# Metalloendopeptidase (APZ42_016540), Daphnia magna

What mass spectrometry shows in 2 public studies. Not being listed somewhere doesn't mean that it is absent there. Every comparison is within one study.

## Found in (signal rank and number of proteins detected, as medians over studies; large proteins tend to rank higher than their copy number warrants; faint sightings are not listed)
whole body — no. 160 of 4400 (1 study)
gut — no. 230 of 5000 (1 study)
whole organism — no. 430 of 2300 (1 study)